## Glucosyl- and galactosylceramides in wild-type mouse brain hemisphere

Whole brain hemispheres from wild-type mice on a C57Bl/6 background, the littermate-type controls in a GBA1 E326K knock-in study, were profiled with a targeted assay for glycosphingolipids. The panel covers glucosylceramides and glucosylsphingosine, the substrates of the lysosomal enzyme glucocerebrosidase (GCase), alongside their galactose-linked isomers, which a hydrophilic interaction column separates. Galactosylceramides are major myelin lipids, so they are expected to be prominent in brain.

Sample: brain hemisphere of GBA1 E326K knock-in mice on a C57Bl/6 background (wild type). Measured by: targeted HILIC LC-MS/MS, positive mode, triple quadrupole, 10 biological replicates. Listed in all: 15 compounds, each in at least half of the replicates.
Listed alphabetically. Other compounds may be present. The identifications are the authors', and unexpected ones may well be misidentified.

Galactosylsphingosine; GalCer 18:1;O2/16:0; GalCer 18:1;O2/18:0; GalCer 18:1;O2/20:0; GalCer 18:1;O2/22:0; GalCer 18:1;O2/22:1; GalCer 18:1;O2/24:0; GalCer 18:1;O2/24:1; GalCer 18:2;O2/18:0; GalCer 18:2;O2/20:0; GalCer 18:2;O2/22:0; GlcCer 18:1;O2/18:0; GlcCer 18:2;O2/18:0; Glucosylsphingosine; HexCer 18:1;O2/16:0.

The detected set is dominated by galactosylceramides, with fatty acyl chains from 16 to 24 carbons on the sphingosine (18:1) backbone and from 18 to 22 carbons on the sphingadiene (18:2) backbone, as expected for myelin-rich tissue. Fewer glucosylceramide species were quantified, and one 16:0 hexosylceramide could not be assigned to glucose or galactose.